# Mus musculus C5 Complement C5

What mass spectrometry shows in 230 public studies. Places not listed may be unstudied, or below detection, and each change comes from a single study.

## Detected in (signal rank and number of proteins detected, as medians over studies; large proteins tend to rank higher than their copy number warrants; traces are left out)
- synovial fluid	no. 14 of 2000 (1 study)
- bronchoalveolar lavage fluid	no. 19 of 320 (5 studies, 13 to 52)
- efferent mesenteric lymph	no. 25 of 350 (1 study)
- afferent mesenteric lymph	no. 26 of 330 (1 study)
- blood serum	no. 38 of 430 (6 studies, 8 to 90)
- ascites	no. 91 of 1500 (2 studies, 76 to 110)
- blood plasma	no. 66 of 440 (19 studies, middle half 54 to 91)
- feces (microbial community with Mus musculus)	no. 97 of 750 (1 study)
- superior mesenteric artery	no. 250 of 2400 (1 study)
- blood myeloid cells	no. 400 of 6000 (1 study)
- cerebrospinal fluid	no. 280 of 1100 (7 studies, 140 to 420)
- diaphragm	no. 690 of 6100 (1 study)
- blood plasma (Mus musculus with Candida albicans)	no. 190 of 450 (1 study)
- heart left ventricle	no. 830 of 4600 (4 studies, 640 to 1400)
- urine	no. 560 of 2000 (1 study)
- aortic arch	no. 550 of 1900 (2 studies, 440 to 660)
- adipose tissue	no. 1100 of 6500 (1 study)
- calvaria	no. 880 of 4600 (1 study)
- cecal contents (microbial community with Mus musculus)	no. 610 of 1800 (1 study)
- forearm bone	no. 1300 of 6400 (1 study)
- cardiomyocytes	no. 1200 of 5500 (1 study)
- fetal liver HSPCs	no. 1000 of 3800 (1 study)
- rectus femoris muscle	no. 860 of 2700 (1 study)
- subcutaneous white adipose tissue	no. 1400 of 6900 (2 studies, 1200 to 1600)
- pelvis	no. 1300 of 6100 (1 study)
- prostate	no. 1000 of 3100 (2 studies, 950 to 1100)
- femur	no. 1500 of 6200 (1 study)
- neuroblastoma tumor	no. 1700 of 8200 (2 studies, 770 to 2600)
- brown adipose tissue	no. 1400 of 4700 (7 studies, 650 to 3000)
- epididymal white adipose tissue	no. 1400 of 4600 (4 studies, 750 to 1700)
- tendon	no. 1300 of 3600 (1 study)
- lung	no. 1700 of 5800 (15 studies, middle half 780 to 1900)
- testis	no. 2100 of 8500 (4 studies, 1300 to 4800)
- visceral adipose tissue	no. 2100 of 8700 (1 study)
- muscle	no. 1400 of 3500 (1 study)
- heart	no. 1600 of 4200 (18 studies, middle half 1200 to 2100)
- skin	no. 1300 of 2600 (2 studies, 1200 to 1300)
- cecal submucosal edema	no. 1100 of 2100 (1 study)
- colon	no. 1900 of 5700 (4 studies, 450 to 4800)
- saliva	no. 1400 of 2700 (1 study)
- sciatic nerve	no. 2200 of 6700 (4 studies, 280 to 2800)
- subcutaneous adipose tissue	no. 2100 of 6200 (2 studies, 1900 to 2200)
- liver	no. 2000 of 5300 (64 studies, middle half 1400 to 2600)
- kidney	no. 2100 of 5800 (12 studies, middle half 1300 to 3500)
- left atrium	no. 2100 of 5300 (2 studies, 740 to 3500)
- hepatocytes	no. 2600 of 7700 (2 studies, 1400 to 3800)
- right atrium	no. 2200 of 5500 (2 studies, 720 to 3700)
- aorta	no. 1700 of 3400 (2 studies, 1100 to 2300)
- cortical GFP-negative cells	no. 2000 of 4700 (1 study)
- right ventricle	no. 2100 of 5000 (2 studies, 1200 to 3100)
- skeletal muscle	no. 2400 of 6100 (2 studies)
- soleus muscle	no. 2100 of 4600 (4 studies, 1300 to 2300)
- left ventricle	no. 2300 of 4900 (4 studies, 1300 to 3400)
- glomerulus	no. 2500 of 5400 (2 studies, 1700 to 3200)
- thoracic aorta	no. 3000 of 7900 (1 study)
- lung neutrophils	no. 2200 of 4200 (1 study)
- paw skin	no. 2900 of 6900 (2 studies, 2000 to 3800)
- retina	no. 3000 of 6100 (1 study)
- colon epithelial cells	no. 3500 of 7700 (1 study)
- glomeruli	no. 4000 of 9700 (1 study)
- spleen	no. 3500 of 7500 (7 studies, 1500 to 4800)
- lung tumor	no. 3100 of 5500 (1 study)
- small intestine	no. 3500 of 6900 (1 study)
- pancreas	no. 3900 of 7400 (2 studies, 3500 to 4400)
- hippocampus	no. 3900 of 6700 (1 study)
- ovary	no. 4000 of 6900 (2 studies, 2600 to 5400)
- ileum	no. 3900 of 6100 (1 study)
- thymus	no. 4700 of 7900 (2 studies, 3900 to 5500)
- dorsal root ganglion	no. 5200 of 8800 (2 studies, 4100 to 6300)
- stomach	no. 5400 of 7700 (1 study)
- kidney glomerulus	no. 5900 of 8800 (1 study)

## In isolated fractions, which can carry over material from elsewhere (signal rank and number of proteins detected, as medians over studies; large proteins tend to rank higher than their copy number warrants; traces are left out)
- bronchoalveolar lavage fluid, extracellular vesicles	no. 25 of 280 (2 studies, 7 to 43)
- blood serum, glycoprotein enrichment	no. 42 of 600 (1 study)
- blood serum, depleted of abundant proteins	no. 74 of 760 (4 studies, 21 to 140)
- blood serum, HDL	no. 150 of 610 (1 study)
- lung, extracellular vesicles	no. 360 of 2600 (1 study)
- small intestine, extracellular vesicles	no. 220 of 900 (1 study)
- blood plasma, extracellular vesicles	no. 320 of 1700 (2 studies, 260 to 380)
- heart left ventricle, soluble fraction	no. 580 of 3800 (1 study)
- lung, integral membranes	no. 650 of 2200 (1 study)
- lung, nuclear extract	no. 2000 of 7400 (1 study)

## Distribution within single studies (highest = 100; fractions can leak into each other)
- right atrium 100, left atrium 93, right ventricle 55, left ventricle 45
- liver 100, kidney 73, brain 37
- liver 100, kidney 78, brain 29
- sciatic nerve 100, paw skin 10, dorsal root ganglion 3, dorsal spinal cord 1

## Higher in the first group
- aorta arch of adult male Ldlr-/- mice | high-fat diet vs normal chow diet | 2.4× (n=5)
- aorta of Ldlr-deficient mice | high-fat diet vs regular chow diet, 3 months | 2.2× (n=4)
- aorta of Ldlr-deficient mice | high-fat diet vs regular chow diet, 6 months | 2.3× (n=4)
- tibial bone marrow of adult male C57BL/6JCrl mice | adenine-induced chronic kidney disease vs control diet, both vehicle-treated | 1.8× (n=5)
- distal colon of mice | treated vs untreated | 3.7× (n=8)
- forepaws of mice | RDEB vs wild type, 3-4 weeks old | quantified only in RDEB 4 wk (n=3)
- kidney of adult mice | unilateral ureteral obstruction vs sham operation | 17× (n=5)
- isolated glomeruli of mice | anti-THSD7A IgG vs control IgG, in wild-type mice | 2.6× (n=7)
- mitochondria isolated from liver of adult C3H/HeJ mice | DEN-induced tumor vs nontumor tissue of DEN-treated mice | 3.2× (n=9)
- liver of mice | HPRT1 DsiRNA lipid nanoparticles vs no lipid nanoparticles, wild type | 1.9× (n=3)
- livers of adult female mice after 24 h fasting | hepatocyte Tsc1 knockout with RagA GTP vs wild type | 1.6× (n=4)
- liver of mice | advanced NASH (fibrotic) vs normal | 1.7× (n=8)
- liver of adult male CD2F1 mice | C26 tumour-bearing cachexia vs PBS control, both vehicle-treated | 1.5× (n=4)
- lungs of adult mice with doxycycline-inducible Nedd4-2 deletion in lung epithelial cells and littermate controls | Nedd4-2 conditional knockout vs control, both on vehicle food | 1.7× (n=8)
- whole lung of C57BL/6 mice | old (24 months) vs young (3 months) | 1.8× (n=4)
- lung of adult C57BL/6J mice | bleomycin (21 days) vs PBS, in wild type | 1.6× (n=3)
- pancreas of mice | cerulein-induced acute pancreatitis vs sham | 3.7× (n=6)
- proximal colon of mice | treated vs untreated | 3.2× (n=8)
- right atrium of male C57BL/6J mice | old (20 months) vs young (3 months) | 1.9× (n=5)
- right ventricle of mice | Pkp2 conditional knockout vs control | 1.6× (n=5)
- back skin of adult mice | imiquimod with vehicle gel vs vehicle gel only | 2× (n=6)

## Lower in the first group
- blood plasma of C57BL/6J wild-type mice | Candida albicans infection vs naive, in wild-type mice | 2.5× (n=6)
- blood plasma of 8-week-old C57BL/6J wild-type mice | yeast infection (72 h) vs naive, in wild-type mice | 2.5× (n=6)
- blood plasma of haptoglobin-knockout mice | 5 days after Trypanosoma brucei brucei infection vs before infection, in haptoglobin-knockout mice | 1.6× (n=4)
- bronchoalveolar lavage fluid of mice after intratracheal instillation | carbon black (162 µg, day 1) vs vehicle control | 1.7× (n=3)
- bronchoalveolar lavage fluid of mice | LPS (48 h) vs unchallenged, wild type mice | 3.4×
- bronchoalveolar lavage fluid of mice | LPS (48 h) vs unchallenged, mannose receptor knockout mice | 4.2×
- epididymal visceral white adipose tissue of mice | 4 weeks high-fat diet then 4 weeks chow vs 8 weeks regular chow | 6.7× (n=5)
- primary hepatocytes isolated from mouse liver, cultured | Lrrc58 siRNA B vs scramble siRNA | 1.4× (n=5)
- ultrapure mitochondria isolated from liver of adult male C57BL/6N mice on a high-fat diet | IMT vs vehicle, both on a high-fat diet | 2.3× (n=3)
- liver of C57BL/6J mice | 4 weeks vs 1 week of age | 1.6× (n=10)
- liver of mice | liver-specific Lonp1 knockout vs wild type | 4.4× (n=3)
- lung of adult C57BL/6J mice | Adh5 knockout vs wild type, both bleomycin-treated | 1.5× (n=3)
- testes of adult mice | Mov10l1 conditional knockout vs littermate control | 2.8× (n=5)

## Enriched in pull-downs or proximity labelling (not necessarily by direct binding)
- streptavidin pull-downs of blood plasma from mice with hepatocyte-targeted AAV-TBG TurboID | ER-targeted TurboID vs control AAV | 11× (n=3)
- streptavidin pull-downs of blood plasma from mice with hepatocyte-targeted AAV-TBG TurboID | membrane-tethered TurboID vs control AAV | 8.7× (n=3)
- anti-human alpha-1 antitrypsin immunoprecipitates from livers of male C57BL/6J mice | anti-Z-AAT immunoprecipitation in PiZ mice vs in wild-type mice | quantified only in AAT IP PiZ (n=4)

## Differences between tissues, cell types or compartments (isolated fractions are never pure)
- Mus musculus | dorsal spinal cord vs dorsal root ganglia | 5.2× lower (n=6)
- Mus musculus | kidney vs brain | 1.9× higher (n=2)
- Mus musculus | kidney vs brain | 2.6× higher (n=2)
- Mus musculus nuclear extract | kidney vs liver, ZT7 | 1.7× lower (n=3)
- heart tissue of mice | left atrium vs left ventricle | 2.1× higher (n=3)
- Mus musculus | liver vs brain | 2.7× higher (n=2)
- Mus musculus | liver vs brain | 3.4× higher (n=2)
- Mus musculus nuclear extract | lung vs liver, ZT7 | 3.4× higher (n=3)
- heart tissue of mice | right atrium vs right ventricle | 1.8× higher (n=3)
- soleus muscle of mice, dissected into parts | tendon vs muscle-tendon junction | 8.6× higher (n=4)

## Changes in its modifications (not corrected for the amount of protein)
- S1186 phosphorylation (P06684): hippocampus of adult male C57BL/6N mice | pilocarpine-induced status epilepticus vs mock treatment, both 24 h after, diazepam given to both | 1.5× higher (n=4)